G6pd knockout versus control in activated mouse CD8+ T cells: metabolites and lipids, HILIC positive ion mode

Splenic naive CD8+ T cells from male mice with a T cell-specific G6pd deletion (floxed allele with CD4-Cre) were compared with cells from floxed littermates lacking Cre, after 24 h activation with anti-CD3, anti-CD28 and IL-2. G6PD is the first, NADPH-producing enzyme of the oxidative pentose phosphate pathway. NADPH is needed to keep glutathione reduced and to reduce imported cystine to cysteine, and knockout T cells die by apoptosis after activation.

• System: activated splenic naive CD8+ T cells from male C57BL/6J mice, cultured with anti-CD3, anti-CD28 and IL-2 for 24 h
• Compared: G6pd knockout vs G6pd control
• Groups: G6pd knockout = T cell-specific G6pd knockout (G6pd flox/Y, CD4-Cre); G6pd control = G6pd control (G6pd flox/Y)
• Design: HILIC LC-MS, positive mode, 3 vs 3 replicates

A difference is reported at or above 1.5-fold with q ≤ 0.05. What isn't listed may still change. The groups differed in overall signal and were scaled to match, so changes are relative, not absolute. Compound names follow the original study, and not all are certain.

Of 285 compounds compared, 24 were higher and 98 lower in “G6pd knockout” than in “G6pd control”.

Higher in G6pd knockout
• Hypoxanthine	49-fold, 3/3 agree
• Indoleacetic acid	38-fold, 3/3 agree
• Cytidine	23-fold, 3/3 agree
• Cystine	15-fold, 3/3 agree
• N-Palmitoyltyrosine	7.8-fold, 3/3 agree
• CAR 16:2	7.1-fold, 3/3 agree
• CAR 18:3	6-fold, 3/3 agree
• LPC 20:4	5.2-fold, 3/3 agree
• LPC 22:6	5.1-fold, 3/3 agree
• LPC 20:5	4.8-fold, 3/3 agree
• LPC 22:5	4-fold, 3/3 agree
• LPC 20:3	3.7-fold, 3/3 agree
• CAR 18:1	3.3-fold, 3/3 agree
• Formiminoglutamic acid	3.1-fold, 3/3 agree
• PS 18:0_18:2	3-fold, 3/3 agree
• SM 18:1;O2/16:0	3-fold, 3/3 agree
• PE P-18:0_22:6	3-fold, 3/3 agree
• PE O-18:0/22:6	2.9-fold, 3/3 agree
• Valylglycine	2.8-fold, 3/3 agree
• LPC 22:4	2.7-fold, 3/3 agree
• LPE 20:4	2.7-fold, 3/3 agree
• PE P-18:0_20:4	2.6-fold, 3/3 agree
• LPE 22:6	2.6-fold, 3/3 agree
• 7-Ketocholesterol	2.6-fold, 3/3 agree

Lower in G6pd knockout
• Glutathione	160-fold, 3/3 agree
• CTP	63-fold, 3/3 agree
• Glutathione disulfide	56-fold, 3/3 agree
• Phosphoserine	46-fold, 3/3 agree
• GTP	45-fold, 3/3 agree
• ATP	42-fold, 3/3 agree
• PC 14:0_16:1	38-fold, 3/3 agree
• Phosphorylcholine	37-fold, 3/3 agree
• NAD+	35-fold, 3/3 agree
• PC 14:0/14:0	34-fold, 3/3 agree
• S-Adenosylmethionine	31-fold, 3/3 agree
• Phosphocreatine	31-fold, 3/3 agree
• Acetyl-CoA	30-fold, 3/3 agree
• PE 20:4_17:2	30-fold, 2/2 agree
• GDP-glucose	30-fold, 3/3 agree
• NADP+	29-fold, 3/3 agree
• 5'-Methylthioadenosine	28-fold, 3/3 agree
• Phosphodimethylethanolamine	25-fold, 3/3 agree
• AICAR	23-fold, 2/2 agree
• PC 32:1	21-fold, 2/2 agree
• UDP-N-acetylglucosamine	20-fold, 3/3 agree
• N-Acetylserotonin	19-fold, 3/3 agree
• Aspartyl-aspartic acid	18-fold, 3/3 agree
• PE 18:0_18:2	17-fold, 3/3 agree
• Prolyl-Aspartate	13-fold, 3/3 agree
• Prolyl-Glutamate	13-fold, 3/3 agree
• AMP	12-fold, 3/3 agree
• Asparaginylglutamic acid	12-fold, 3/3 agree
• Argininosuccinic acid	10-fold, 3/3 agree
• PE 17:0_18:2	10-fold, 3/3 agree
• Pipecolic acid	10-fold, 3/3 agree
• Phosphonoacetaldehyde	9.9-fold, 3/3 agree
• PC 18:2_14:0	8.5-fold, 3/3 agree
• PC 16:0_16:1	8.5-fold, 3/3 agree
• CMP-N-glycoloylneuraminic acid	8.1-fold, 3/3 agree
• Prenylcysteine	8-fold, 3/3 agree
• PE 17:1_18:2	7.4-fold, 3/3 agree
• Glycerophosphocholine	7.4-fold, 3/3 agree
• PE 16:1_18:2	7.1-fold, 3/3 agree
• PC 16:1_16:0	7-fold, 3/3 agree
• 4-Trimethylammoniobutanoic acid	6.9-fold, 3/3 agree
• Taurine	6.7-fold, 3/3 agree
• Salsolinol	6.4-fold, 3/3 agree
• Thiomorpholine 3-carboxylic acid	6.1-fold, 3/3 agree
• PE 20:4_18:0	5.9-fold, 3/3 agree
• N-Methylethanolamine phosphate	5.9-fold, 3/3 agree
• N-alpha-Acetylarginine	5.5-fold, 3/3 agree
• PC 16:1_18:2	5.2-fold, 3/3 agree
• PC 18:2_16:1	5-fold, 3/3 agree
• Glycerophosphoethanolamine	4.9-fold, 3/3 agree
• PE P-35:0	4.6-fold, 3/3 agree
• PE 18:2_16:1	4.5-fold, 3/3 agree
• Adenosine	4.3-fold, 3/3 agree
• PE 16:0_20:5	4-fold, 3/3 agree
• Glaucasterol	4-fold, 3/3 agree
• Deoxycytidine	3.9-fold, 3/3 agree
• PC 16:0/14:0	3.8-fold, 3/3 agree
• Thymine	3.6-fold, 3/3 agree
• PE 16:1_20:4	3.4-fold, 3/3 agree
• PE 16:1_16:0	3.4-fold, 3/3 agree
• PC 18:2/17:0	3.3-fold, 3/3 agree
• PE 16:1_22:6	3.2-fold, 3/3 agree
• CAR 4:0	3.1-fold, 3/3 agree
• PC 13:1_22:6	2.8-fold, 3/3 agree
• PC 17:0/18:2	2.8-fold, 3/3 agree
• PE 18:1_16:0	2.8-fold, 3/3 agree
• N-Acetylglutamine	2.7-fold, 3/3 agree
• PC 30:0	2.6-fold, 3/3 agree
• PE 22:6_17:0	2.5-fold, 3/3 agree
• PC 16:0_17:1	2.5-fold, 3/3 agree
• PC 18:2_16:0	2.5-fold, 3/3 agree
• Adenine	2.5-fold, 3/3 agree
• PC 17:1_16:0	2.4-fold, 3/3 agree
• Cer 18:1;O2/16:1	2.3-fold, 3/3 agree
• PC P-36:2 or PC O-36:3	2.3-fold, 3/3 agree
• PC 20:5_16:1	2.3-fold, 3/3 agree
• PC 16:0_18:2	2.3-fold, 3/3 agree
• Sphingosine	2.3-fold, 3/3 agree
• PC 18:0_18:2	2.1-fold, 3/3 agree
• PC P-34:2 or PC O-34:3	2.1-fold, 3/3 agree
• Cysteine-glutathione disulfide	2.1-fold, 3/3 agree
• PE P-18:0_19:1	2-fold, 3/3 agree
• PE P-19:1/18:0	2-fold, 3/3 agree
• PC 15:0_18:2	1.9-fold, 3/3 agree
• Indoleacetaldehyde	1.8-fold, 3/3 agree
• PC 18:2_19:0	1.8-fold, 3/3 agree
• PC 16:0_18:1	1.8-fold, 3/3 agree
• PC 18:2_18:0	1.8-fold, 3/3 agree
• Equol	1.7-fold, 3/3 agree
• LPE O-16:0	1.7-fold, 3/3 agree
• PC 18:2_18:1	1.6-fold, 3/3 agree
• Acetylcholine	1.6-fold, 3/3 agree
• gamma-Butyrobetaine	1.6-fold, 3/3 agree
• PC 18:3_16:1	1.6-fold, 3/3 agree
• PC 22:6_16:1	1.5-fold, 3/3 agree
• PC 17:1_18:2	1.5-fold, 3/3 agree
• PE 20:4_17:0	1.5-fold, 3/3 agree
• PE 22:6_19:1	1.5-fold, 3/3 agree

Glutathione and glutathione disulfide both fall sharply while cystine accumulates, which fits a cell that imports cystine but cannot reduce it. ATP, GTP, CTP, NAD+, NADP+ and acetyl-CoA all drop tens of fold, and polyunsaturated lysophospholipids and hypoxanthine rise, a pattern typical of energy failure and membrane breakdown in dying cells. Many of these changes therefore likely reflect cell death that follows G6PD loss, not direct effects of the enzyme.